**Bordetella pertussis Dual-action ribosomal maturation protein DarP (darP)**

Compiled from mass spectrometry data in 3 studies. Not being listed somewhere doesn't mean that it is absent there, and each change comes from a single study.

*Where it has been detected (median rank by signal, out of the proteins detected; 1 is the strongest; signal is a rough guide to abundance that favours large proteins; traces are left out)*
- cultured cells — #980 of 1900 (2 studies, 930 to 1000)

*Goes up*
- iron-depleted vs iron-replete medium, wild type, in Bordetella pertussis Tohama I cultured in Steiner-Scholte medium: 1.7× (n=4)
- iron-depleted vs iron-replete medium, hfq mutant, in Bordetella pertussis Tohama I cultured in Steiner-Scholte medium: quantified only in hfq mutant iron-depleted (n=4)

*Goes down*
- hfq deletion vs wild type, both in iron-replete medium, in Bordetella pertussis Tohama I cultured in Steiner-Scholte medium: quantified only in WT iron-replete (n=4)